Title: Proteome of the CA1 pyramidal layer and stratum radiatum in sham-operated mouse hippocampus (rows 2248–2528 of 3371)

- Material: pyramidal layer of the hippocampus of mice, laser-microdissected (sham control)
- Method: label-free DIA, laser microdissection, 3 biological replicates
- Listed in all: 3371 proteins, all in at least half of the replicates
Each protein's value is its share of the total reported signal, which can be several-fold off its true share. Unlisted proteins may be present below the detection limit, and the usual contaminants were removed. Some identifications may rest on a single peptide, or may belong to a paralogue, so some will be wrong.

- Micu1; 31 ppm
- Blmh; 31 ppm
- Vbp1; 31 ppm
- Nol3; 31 ppm
- Lamc1; 31 ppm
- Cpsf7; 31 ppm
- Oscp1; 31 ppm
- Mtco1; 31 ppm
- Rabgef1; 31 ppm
- Arsa; 31 ppm
- Arfgap1; 31 ppm
- Hint3; 31 ppm
- Aldh1a1; 30 ppm
- Pnn; 30 ppm
- Ensa; 30 ppm
- Mpst; 30 ppm
- Faf1; 30 ppm
- Clasp1; 30 ppm, detected in 2 of 3
- Top2b; 30 ppm
- Cbs; 30 ppm
- Diaph1; 30 ppm
- Mrps5; 30 ppm
- Nup133; 30 ppm, detected in 2 of 3
- Gucy1b1; 30 ppm
- Snx2; 30 ppm
- Dgkd; 30 ppm
- Appl2; 30 ppm
- Cldn11; 30 ppm
- Ss18l1; 30 ppm
- Rap2c; 30 ppm
- Bzw1; 30 ppm
- Tars3; 30 ppm
- Smpd1; 29 ppm
- Ewsr1; 29 ppm
- Mrps34; 29 ppm
- Lamb2; 29 ppm
- Msrb2; 29 ppm
- Arl1; 29 ppm
- Rab23; 29 ppm, detected in 2 of 3
- Ppp1r2; 29 ppm
- Ttc9; 29 ppm
- Ythdc2; 29 ppm
- Oplah; 29 ppm
- Metap2; 29 ppm
- Pacsin2; 29 ppm
- Hook3; 29 ppm
- Pdia4; 29 ppm
- Skt; 29 ppm
- Atpaf1; 29 ppm
- Ehd1; 29 ppm
- Reps1; 29 ppm
- Aprt; 29 ppm
- Gmds; 29 ppm
- Ppil1; 29 ppm
- Atg101; 29 ppm
- Cmtr1; 29 ppm
- Nadk2; 29 ppm
- Kif3b; 29 ppm
- Cul4b; 29 ppm
- Mtor; 29 ppm
- Thoc2; 29 ppm, detected in 2 of 3
- Rwdd1; 29 ppm
- Rnf7; 29 ppm
- Hsdl1; 28 ppm
- Tubb6; 28 ppm
- Eif2b4; 28 ppm
- Dhrs7; 28 ppm
- Stk26; 28 ppm
- Mrps26; 28 ppm
- Cntn2; 28 ppm
- Pi4k2a; 28 ppm
- Inpp5j; 28 ppm
- Comtd1; 28 ppm
- Dctn5; 28 ppm
- Reep2; 28 ppm
- Rab3ip; 28 ppm
- Abcb7; 28 ppm
- Hectd3; 28 ppm
- Bcl2l2; 28 ppm
- Gtf2i; 28 ppm
- Dip2a; 28 ppm
- Sord; 28 ppm
- Slc9a7; 28 ppm
- Smarca5; 28 ppm
- Mtx2; 28 ppm
- Dcun1d1; 28 ppm
- Maged1; 28 ppm
- Atp13a1; 27 ppm
- Tmub1; 27 ppm, detected in 2 of 3
- Klhl22; 27 ppm
- Man2c1; 27 ppm
- Aldh3a2; 27 ppm
- Gja1; 27 ppm
- Acadvl; 27 ppm
- Naa35; 27 ppm
- Ctnnbl1; 27 ppm
- Coq8a; 27 ppm
- Pla2g15; 27 ppm
- Lars2; 27 ppm
- Sra1; 27 ppm
- Arhgef9; 27 ppm
- Cul1; 27 ppm
- Emc2; 27 ppm
- Rptor; 27 ppm
- Adcy2; 27 ppm
- Psme3; 27 ppm
- Hibch; 27 ppm
- Sec23ip; 27 ppm
- Csnk2b; 27 ppm
- Macrod2; 27 ppm
- Brca2; 27 ppm
- Aimp2; 27 ppm
- Ptges2; 27 ppm
- Cd47; 27 ppm
- Limd2; 26 ppm
- Stim1; 26 ppm
- Tbc1d24; 26 ppm
- Vwa5a; 26 ppm
- Smu1; 26 ppm
- Q91V76 – Ester hydrolase C11orf54 homolog; 26 ppm
- Gnb4; 26 ppm
- Sorcs3; 26 ppm
- Vps53; 26 ppm
- Hnrnpul1; 26 ppm
- Rbfox2/Rbfox1; 26 ppm
- Sidt1; 26 ppm
- Entpd2; 26 ppm
- Sltm; 26 ppm
- Arfgef1; 26 ppm
- Trappc10; 26 ppm
- Iqcb1; 26 ppm
- Apba1; 26 ppm
- Jph1; 26 ppm
- Wnk2; 25 ppm
- Ipo9; 25 ppm
- Endog; 25 ppm
- Rabgap1; 25 ppm
- Asphd2; 25 ppm
- Isca1; 25 ppm
- Cert1; 25 ppm
- Mtarc2; 25 ppm
- C1qtnf4; 25 ppm
- Rab22a; 25 ppm
- Acaca; 25 ppm
- Acsf2; 25 ppm
- Mrs2; 25 ppm
- Coq7; 25 ppm
- Wdr18; 25 ppm
- Mlycd; 25 ppm
- Blvrb; 25 ppm
- Cdip1; 25 ppm
- Txndc9; 25 ppm
- Nlgn4l; 25 ppm
- Fech; 25 ppm
- Gng13; 25 ppm
- Dnajb5; 25 ppm
- Shmt2; 25 ppm
- Selenow; 25 ppm
- Tusc3; 25 ppm
- Csnk1g2/Csnk1g3; 25 ppm
- Numb; 25 ppm
- Mrpl58; 25 ppm
- Ntng2; 24 ppm
- Chchd4; 24 ppm
- Ppm1g; 24 ppm
- Arhgap35; 24 ppm
- Dsp; 24 ppm
- Ubap2l; 24 ppm
- Acsl4; 24 ppm
- Polr2i; 24 ppm
- Ccny; 24 ppm
- Vps26a; 24 ppm
- Cpt1a; 24 ppm
- Ralgapb; 24 ppm
- Hacd2; 24 ppm, detected in 2 of 3
- Mrpl24; 24 ppm
- Vps18; 24 ppm
- Rab1b; 24 ppm
- Rab12; 24 ppm
- Becn1; 24 ppm
- Sec23b; 24 ppm
- Afdn; 24 ppm
- Bcas1; 24 ppm
- Trappc14; 24 ppm, detected in 2 of 3
- Sorbs1; 24 ppm
- Srp54; 24 ppm
- Asns; 24 ppm
- Dhx30; 23 ppm
- Kif5b; 23 ppm
- Snta1; 23 ppm
- Tfam; 23 ppm
- Decr1; 23 ppm
- Armc8; 23 ppm
- Clec16a; 23 ppm
- Spata2l; 23 ppm
- Prkaa1; 23 ppm
- Pcbp3; 23 ppm
- Arih1; 23 ppm
- Stam; 23 ppm
- Arrb1; 23 ppm
- Clic1; 23 ppm
- Znf512; 23 ppm, detected in 2 of 3
- Gapvd1; 23 ppm
- Rmdn3; 23 ppm
- Rgs7bp; 23 ppm
- Slc22a23; 23 ppm
- Dpp8; 23 ppm
- Plxnb1; 23 ppm
- Dgkq; 23 ppm
- Actr10; 23 ppm
- Wdr26; 23 ppm
- Mapk10; 23 ppm, detected in 2 of 3
- Rraga; 23 ppm
- Sh2d5; 23 ppm
- Bzw2; 23 ppm
- Hcfc1; 23 ppm
- Spire1; 23 ppm
- Nln; 23 ppm
- Ppp2r5c; 22 ppm
- Rae1; 22 ppm
- Pdp1; 22 ppm
- Sco1; 22 ppm
- Zfand2b; 22 ppm, detected in 2 of 3
- Katnal1; 22 ppm
- Top3b; 22 ppm
- Babam1; 22 ppm
- Fyn; 22 ppm
- Gfus; 22 ppm, detected in 2 of 3
- Itm2b; 22 ppm
- Rabep1; 22 ppm
- Slc6a7; 22 ppm, detected in 2 of 3
- Atxn2; 22 ppm
- Pik3r1; 22 ppm
- Dkk3; 22 ppm
- Grm3; 22 ppm
- Dgki; 22 ppm
- Eef1akmt1; 22 ppm, detected in 2 of 3
- Robo1; 22 ppm
- Pfkfb2; 22 ppm
- Fbll1; 22 ppm, detected in 2 of 3
- Wdr44; 22 ppm
- Ralgapa1; 22 ppm
- Mmab; 22 ppm
- Slc25a46; 22 ppm
- Arhgef12; 22 ppm
- Ranbp3; 22 ppm
- Mblac2; 22 ppm
- Dctn4; 21 ppm
- Gdpgp1; 21 ppm
- Fam162a; 21 ppm
- Bcas3; 21 ppm
- Inf2; 21 ppm
- L2hgdh; 21 ppm
- Tbrg4; 21 ppm
- Sel1l; 21 ppm
- Clcn3; 21 ppm
- Galk1; 21 ppm
- Tsfm; 21 ppm
- Ipo11; 21 ppm
- Lsm2; 21 ppm
- Atg7; 21 ppm
- Rwdd4; 21 ppm
- Setd7; 21 ppm
- Vps28; 21 ppm
- Cpsf1; 21 ppm, detected in 2 of 3
- Cdc37; 21 ppm
- Ero1a; 21 ppm
- Celsr2; 21 ppm, detected in 2 of 3
- Palmd; 21 ppm
- Ppp1r1a; 21 ppm
- Cdh13; 21 ppm, detected in 2 of 3
- Slc25a51; 21 ppm, detected in 2 of 3
- Acp2; 21 ppm
- Jpt1; 21 ppm
- Ctnnd1; 21 ppm
- Nhsl2; 21 ppm
- Ccs; 21 ppm, detected in 2 of 3
- Naga; 21 ppm
- Vipas39; 21 ppm
- Svop; 21 ppm
- Alg2; 21 ppm